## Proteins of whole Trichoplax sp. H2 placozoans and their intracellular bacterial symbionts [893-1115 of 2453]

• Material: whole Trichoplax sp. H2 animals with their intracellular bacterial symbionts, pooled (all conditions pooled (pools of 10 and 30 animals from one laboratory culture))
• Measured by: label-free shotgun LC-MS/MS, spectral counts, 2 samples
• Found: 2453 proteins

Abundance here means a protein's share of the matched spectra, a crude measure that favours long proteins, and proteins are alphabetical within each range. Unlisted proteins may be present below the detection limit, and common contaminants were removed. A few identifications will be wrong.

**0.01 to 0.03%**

| gene | description |
| --- | --- |
| LSM3 | U6 snRNA-associated Sm-like protein LSm3 |
| nad6 | NADH-ubiquinone oxidoreductase chain 6 |
| TRIADDRAFT_13360 | UDP-glucuronosyltransferase |
| TRIADDRAFT_13732 | Cytochrome P450 |
| TRIADDRAFT_14880 | GDP-L-fucose synthase |
| TRIADDRAFT_1761 | Luciferin 4-monooxygenase |
| TRIADDRAFT_18263 | Peroxiredoxin-5 |
| TRIADDRAFT_18564 | 26S proteasome non-ATPase regulatory subunit 6 |
| TRIADDRAFT_18899 | RRM domain-containing protein |
| TRIADDRAFT_19077 | Mannosyl-oligosaccharide glucosidase |
| TRIADDRAFT_19242 | Carboxylic ester hydrolase |
| TRIADDRAFT_19325 | thioredoxin-disulfide reductase (NADPH) |
| TRIADDRAFT_19455 | Phosphatidylethanolamine N-methyltransferase |
| TRIADDRAFT_19623 | Splicing factor 3A subunit 1 |
| TRIADDRAFT_20208 | UDP-N-acetylglucosamine diphosphorylase |
| TRIADDRAFT_20412 | Nicotinamide phosphoribosyltransferase |
| TRIADDRAFT_20501 | Uncharacterized protein |
| TRIADDRAFT_20863 | tRNA-binding domain-containing protein |
| TRIADDRAFT_21141 | Presequence protease, mitochondrial |
| TRIADDRAFT_21381 | mitogen-activated protein kinase kinase |
| TRIADDRAFT_21652 | Splicing factor U2AF subunit |
| TRIADDRAFT_21658 | Ubiquitin carboxyl-terminal hydrolase 7 |
| TRIADDRAFT_22387 | Proteasome activator PA28 C-terminal domain-containing protein |
| TRIADDRAFT_22550 | small monomeric GTPase |
| TRIADDRAFT_22667 | Small nuclear ribonucleoprotein E |
| TRIADDRAFT_23040 | Golgi phosphoprotein 3 |
| TRIADDRAFT_23196 | PDZ GRASP-type domain-containing protein |
| TRIADDRAFT_23606 | CCR4-NOT transcription complex subunit 1 |
| TRIADDRAFT_23795 | Leukotriene A(4) hydrolase |
| TRIADDRAFT_24172 | PDZ domain-containing protein |
| TRIADDRAFT_24656 | Phosphatidylinositol-3-phosphatase SAC1 |
| TRIADDRAFT_25309 | Glutathione S-transferase 3, mitochondrial |
| TRIADDRAFT_25346 | Gamma-butyrobetaine dioxygenase |
| TRIADDRAFT_25402 | Methionine adenosyltransferase 2 subunit beta |
| TRIADDRAFT_25485 | Fatty acid synthase |
| TRIADDRAFT_25611 | ENTH domain-containing protein |
| TRIADDRAFT_25696 | Glutaredoxin domain-containing protein |
| TRIADDRAFT_25744 | Presequence protease, mitochondrial |
| TRIADDRAFT_25747 | Uncharacterized protein |
| TRIADDRAFT_25999 | protein-serine/threonine phosphatase |
| TRIADDRAFT_26039 | Gamma-butyrobetaine dioxygenase |
| TRIADDRAFT_26050 | Steroid dehydrogenase |
| TRIADDRAFT_26230 | Retinol dehydrogenase 13 |
| TRIADDRAFT_26822 | Acetoacetyl-CoA synthetase |
| TRIADDRAFT_27001 | MAP/microtubule affinity-regulating kinase 3 |
| TRIADDRAFT_27647 | Transmembrane 9 superfamily member |
| TRIADDRAFT_27750 | Glutamate--cysteine ligase |
| TRIADDRAFT_27912 | Squalene synthase |
| TRIADDRAFT_27938 | Enoyl-CoA hydratase domain-containing protein 3, mitochondrial |
| TRIADDRAFT_28664 | NADH dehydrogenase [ubiquinone] flavoprotein 1, mitochondrial |
| TRIADDRAFT_28748 | Clu domain-containing protein |
| TRIADDRAFT_28803 | 6-phosphofructokinase |
| TRIADDRAFT_29160 | Flavin-containing monooxygenase |
| TRIADDRAFT_29181 | Exportin-2 |
| TRIADDRAFT_29202 | Protein transport protein Sec24C |
| TRIADDRAFT_29995 | AP-3 complex subunit delta |
| TRIADDRAFT_30004 | Barrier-to-autointegration factor-like protein |
| TRIADDRAFT_30088 | RNA helicase aquarius |
| TRIADDRAFT_30101 | cGMP-dependent protein kinase |
| TRIADDRAFT_30133 | Alpha-1,4 glucan phosphorylase |
| TRIADDRAFT_30356 | Dystrophin |
| TRIADDRAFT_30614 | Kinesin-like protein |
| TRIADDRAFT_30625 | Thioredoxin-like protein 1 |
| TRIADDRAFT_31186 | Nucleoside phosphorylase domain-containing protein |
| TRIADDRAFT_31406 | Farnesyl pyrophosphate synthase |
| TRIADDRAFT_32318 | Corrinoid adenosyltransferase MMAB |
| TRIADDRAFT_33057 | Isobutyryl-CoA dehydrogenase, mitochondrial |
| TRIADDRAFT_33212 | Spectrin beta chain |
| TRIADDRAFT_33379 | Choline/carnitine acyltransferase domain-containing protein |
| TRIADDRAFT_34392 | Enoyl reductase (ER) domain-containing protein |
| TRIADDRAFT_35460 | PCI domain-containing protein |
| TRIADDRAFT_35747 | ACB domain-containing protein |
| TRIADDRAFT_36122 | DUF2452 domain-containing protein |
| TRIADDRAFT_36941 | Band 7 domain-containing protein |
| TRIADDRAFT_37025 | glutamine--tRNA ligase |
| TRIADDRAFT_37028 | Mesencephalic astrocyte-derived neurotrophic factor homolog |
| TRIADDRAFT_37130 | Guanine nucleotide-binding protein subunit gamma |
| TRIADDRAFT_37307 | Coatomer subunit epsilon |
| TRIADDRAFT_37522 | DOMON domain-containing protein |
| TRIADDRAFT_37758 | P-type domain-containing protein |
| TRIADDRAFT_38140 | Serine/threonine-protein phosphatase |
| TRIADDRAFT_38242 | GOLD domain-containing protein |
| TRIADDRAFT_38262 | Asparagine--tRNA ligase, cytoplasmic |
| TRIADDRAFT_38289 | Proteasome subunit alpha type |
| TRIADDRAFT_38332 | Transporter |
| TRIADDRAFT_38343 | Sorting nexin-3 |
| TRIADDRAFT_38408 | 26S proteasome non-ATPase regulatory subunit 8 |
| TRIADDRAFT_4592 | Malectin domain-containing protein |
| TRIADDRAFT_49721 | DNA-directed RNA polymerase subunit |
| TRIADDRAFT_49825 | Myosin motor domain-containing protein |
| TRIADDRAFT_49955 | Groucho/TLE N-terminal Q-rich domain-containing protein |
| TRIADDRAFT_50102 | Proteasome subunit beta type-3 |
| TRIADDRAFT_50105 | Probable ATP-dependent RNA helicase DDX23 |
| TRIADDRAFT_50287 | Ketoreductase domain-containing protein |
| TRIADDRAFT_50344 | N-acyl-aliphatic-L-amino acid amidohydrolase |
| TRIADDRAFT_50539 | Uncharacterized protein |
| TRIADDRAFT_50583 | eIF3a PCI domain-containing protein |
| TRIADDRAFT_50681 | Flavin-containing monooxygenase |
| TRIADDRAFT_50721 | SH3 domain-containing protein |
| TRIADDRAFT_51004 | Pre-mRNA-processing factor 6 |
| TRIADDRAFT_51156 | Hoip-prov protein |
| TRIADDRAFT_51343 | TNFR-Cys domain-containing protein |
| TRIADDRAFT_51368 | Mucin-like protein |
| TRIADDRAFT_51538 | Dynein axonemal assembly factor 5 TPR repeats domain-containing protein |
| TRIADDRAFT_51675 | OCIA domain-containing protein |
| TRIADDRAFT_51690 | 2-hydroxyacyl-CoA lyase 2 |
| TRIADDRAFT_51757 | Cysteine--tRNA ligase, cytoplasmic |
| TRIADDRAFT_52107 | Uncharacterized protein |
| TRIADDRAFT_5213 | Retinol dehydrogenase |
| TRIADDRAFT_52215 | non-specific serine/threonine protein kinase |
| TRIADDRAFT_52298 | ADAM10 endopeptidase |
| TRIADDRAFT_52339 | Acid phosphatase |
| TRIADDRAFT_52953 | Signal recognition particle subunit SRP68 |
| TRIADDRAFT_53049 | Mitochondrial import receptor subunit TOM22 homolog |
| TRIADDRAFT_53620 | Pyridoxal-dependent decarboxylase domain-containing protein 1 |
| TRIADDRAFT_53777 | Uncharacterized protein |
| TRIADDRAFT_53881 | Checkpoint protein |
| TRIADDRAFT_53974 | PRKCA-binding protein |
| TRIADDRAFT_54045 | Kinesin-like protein |
| TRIADDRAFT_54093 | IgGFc-binding protein N-terminal domain-containing protein |
| TRIADDRAFT_54259 | EF-hand domain-containing protein |
| TRIADDRAFT_54273 | Uncharacterized protein |
| TRIADDRAFT_54379 | Cytochrome P450 |
| TRIADDRAFT_54475 | Nuclear cap-binding protein subunit 1 |
| TRIADDRAFT_54715 | Band 7 domain-containing protein |
| TRIADDRAFT_55150 | Sm domain-containing protein |
| TRIADDRAFT_55243 | Peripheral plasma membrane protein CASK-like |
| TRIADDRAFT_55492 | Cyclic nucleotide-binding domain-containing protein |
| TRIADDRAFT_55521 | Protein HTATIP2 |
| TRIADDRAFT_55561 | Diphosphomevalonate decarboxylase |
| TRIADDRAFT_55768 | CD109 antigen |
| TRIADDRAFT_55837 | RNA helicase |
| TRIADDRAFT_55865 | Uncharacterized protein |
| TRIADDRAFT_55968 | Uncharacterized protein |
| TRIADDRAFT_56647 | HTH La-type RNA-binding domain-containing protein |
| TRIADDRAFT_56769 | Uncharacterized protein |
| TRIADDRAFT_56865 | RRM domain-containing protein |
| TRIADDRAFT_5699 | MIF4G domain-containing protein |
| TRIADDRAFT_57265 | Complement component 1 Q subcomponent-binding protein, mitochondrial |
| TRIADDRAFT_57312 | Serine/threonine protein phosphatase 2A regulatory subunit |
| TRIADDRAFT_57314 | Translocase of outer mitochondrial membrane 20 |
| TRIADDRAFT_57484 | JmjC domain-containing protein |
| TRIADDRAFT_57499 | JmjC domain-containing protein |
| TRIADDRAFT_57967 | tRNA selenocysteine-associated protein 1 |
| TRIADDRAFT_58118 | RCC1-like domain-containing protein |
| TRIADDRAFT_58155 | NADH dehydrogenase [ubiquinone] 1 alpha subcomplex subunit 11 |
| TRIADDRAFT_58283 | Ras-related protein Rab-23 |
| TRIADDRAFT_58286 | histidine--tRNA ligase |
| TRIADDRAFT_58314 | Isovaleryl-CoA dehydrogenase, mitochondrial |
| TRIADDRAFT_58366 | TOG domain-containing protein |
| TRIADDRAFT_58554 | Protein FAM136A |
| TRIADDRAFT_58632 | Signal recognition particle subunit SRP72 |
| TRIADDRAFT_58865 | Extracellular Endonuclease subunit A domain-containing protein |
| TRIADDRAFT_58898 | Plasminogen receptor (KT) |
| TRIADDRAFT_59202 | Glutathione transferase |
| TRIADDRAFT_59247 | Elongin-B |
| TRIADDRAFT_59503 | SH3 domain-containing protein |
| TRIADDRAFT_59511 | Uncharacterized protein |
| TRIADDRAFT_59793 | Pinin |
| TRIADDRAFT_59875 | Fibrinogen C-terminal domain-containing protein |
| TRIADDRAFT_59876 | Fibrinogen C-terminal domain-containing protein |
| TRIADDRAFT_59901 | Uncharacterized protein |
| TRIADDRAFT_59925 | Enhancer of mRNA-decapping protein 4 WD40 repeat region domain-containing protein |
| TRIADDRAFT_60041 | Dystroglycan 1 |
| TRIADDRAFT_60212 | AP complex subunit sigma |
| TRIADDRAFT_60215 | (S)-3-amino-2-methylpropionate transaminase |
| TRIADDRAFT_60245 | Collagen IV NC1 domain-containing protein |
| TRIADDRAFT_60766 | Uncharacterized protein |
| TRIADDRAFT_60802 | thiopurine S-methyltransferase |
| TRIADDRAFT_60814 | Actin-related protein 2/3 complex subunit |
| TRIADDRAFT_60970 | Inner membrane component domain-containing protein |
| TRIADDRAFT_61081 | adenosine deaminase |
| TRIADDRAFT_61085 | Uncharacterized protein |
| TRIADDRAFT_61267 | Uncharacterized protein |
| TRIADDRAFT_61339 | PH domain-containing protein |
| TRIADDRAFT_61672 | Tripeptidyl-peptidase 2 |
| TRIADDRAFT_61683 | Fibrinogen C-terminal domain-containing protein |
| TRIADDRAFT_61755 | Dynactin subunit 1 |
| TRIADDRAFT_61862 | EGF-like domain-containing protein |
| TRIADDRAFT_61914 | Eukaryotic translation initiation factor 3 subunit K |
| TRIADDRAFT_62104 | Sortilin-related receptor |
| TRIADDRAFT_62226 | Thioredoxin |
| TRIADDRAFT_62462 | APAF-1 helical domain-containing protein |
| TRIADDRAFT_62524 | CARD domain-containing protein |
| TRIADDRAFT_62633 | Uncharacterized protein |
| TRIADDRAFT_63088 | Peptidase S1 domain-containing protein |
| TRIADDRAFT_63204 | Alanine--glyoxylate aminotransferase 2, mitochondrial |
| TRIADDRAFT_63313 | Succinate dehydrogenase [ubiquinone] iron-sulfur subunit, mitochondrial |
| TRIADDRAFT_63333 | palmitoyl-protein hydrolase |
| TRIADDRAFT_63405 | Coatomer subunit zeta |
| TRIADDRAFT_63449 | Peptidase S1 domain-containing protein |
| TRIADDRAFT_63563 | RNA helicase |
| TRIADDRAFT_63651 | GCS light chain |
| TRIADDRAFT_63667 | Expressed protein |
| TRIADDRAFT_63670 | V-type proton ATPase subunit a |
| TRIADDRAFT_63736 | RNA-binding protein 8A |
| TRIADDRAFT_63738 | Peripheral-type benzodiazepine receptor |
| TRIADDRAFT_63767 | peptidylprolyl isomerase |
| TRIADDRAFT_63795 | Expressed protein |
| TRIADDRAFT_63807 | AD domain-containing protein |
| TRIADDRAFT_63912 | 4a-hydroxytetrahydrobiopterin dehydratase |
| TRIADDRAFT_63943 | Isopropylmalate dehydrogenase-like domain-containing protein |
| TRIADDRAFT_63947 | Pyruvate dehydrogenase E1 component subunit alpha |
| TRIADDRAFT_63963 | Expressed protein |
| TRIADDRAFT_64015 | Prolyl 4-hydroxylase alpha subunit domain-containing protein |
| TRIADDRAFT_64016 | Prolyl 4-hydroxylase alpha subunit Fe(2+) 2OG dioxygenase domain-containing protein |
| TRIADDRAFT_64068 | Cytochrome c oxidase subunit 5B, mitochondrial |
| TRIADDRAFT_64080 | 2-iminobutanoate/2-iminopropanoate deaminase |
| TRIADDRAFT_64119 | VPS10 domain-containing protein |
| TRIADDRAFT_64126 | MI domain-containing protein |
| TRIADDRAFT_64179 | GST C-terminal domain-containing protein |
| TRIADDRAFT_64185 | Aminotransferase class I/classII large domain-containing protein |
| TRIADDRAFT_64201 | protein-tyrosine-phosphatase |
| TRIADDRAFT_64255 | Arrestin C-terminal-like domain-containing protein |
| TRIADDRAFT_64290 | Charged multivesicular body protein 5 |
| TRIADDRAFT_64300 | Structural maintenance of chromosomes protein 3 |
| TRIADDRAFT_64312 | Coiled-coil domain-containing protein |
| TRIADDRAFT_64348 | Prosaposin |
| TRIADDRAFT_64349 | Uncharacterized protein |
| TRIADDRAFT_64381 | Arf-GAP domain-containing protein |
| TRIADDRAFT_64387 | EGF-like domain-containing protein |
| TRIADDRAFT_9293 | Cytochrome b5 |
| TrispH2_005790 | Leucine-rich repeat-containing protein 1 |